**Kelch domain-containing protein, putative (PF3D7_1125800), Plasmodium falciparum**

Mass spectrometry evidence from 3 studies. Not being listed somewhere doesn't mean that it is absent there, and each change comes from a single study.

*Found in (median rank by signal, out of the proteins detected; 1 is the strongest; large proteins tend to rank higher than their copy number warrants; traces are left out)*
cultured cells (Plasmodium falciparum with Homo sapiens): rank 930 of 2500 (1 study)
gametocytes: rank 1700 of 4300 (1 study)
cultured cells: rank 2100 of 4100 (1 study)

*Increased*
DPL deletion vs wild type, day 9 — Plasmodium falciparum IGP2 gametocytes in cultured human red blood cells — 1.5× (n=4)

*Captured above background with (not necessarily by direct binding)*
PhIL1-BirA-GFP with biotin vs wild-type 3D7 with biotin — streptavidin pull-downs from Plasmodium falciparum PfPhIL1-BirA-GFP blood-stage parasites vs streptavidin pull-downs from Plasmodium falciparum 3D7 blood-stage parasites — 7× (n=2)